== I79_006097 (Utrophin) in Cricetulus griseus ==

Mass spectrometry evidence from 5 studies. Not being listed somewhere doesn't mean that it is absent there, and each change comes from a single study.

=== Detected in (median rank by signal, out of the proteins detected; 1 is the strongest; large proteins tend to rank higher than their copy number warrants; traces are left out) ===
- CHO-K1GS cells	rank 160 of 4700 (1 study)
- CHO-K1 cells	rank 440 of 3700 (4 studies, 280 to 2400)

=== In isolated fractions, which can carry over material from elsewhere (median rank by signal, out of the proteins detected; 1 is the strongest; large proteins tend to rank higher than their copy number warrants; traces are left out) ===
- CHO cells, subcellular fractions pooled	rank 250 of 4600 (1 study)

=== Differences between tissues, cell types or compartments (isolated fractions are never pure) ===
- small extracellular vesicles vs microvesicles, late death phase — Cricetulus griseus CHO-K1 cells — quantified only in MV late death (n=2)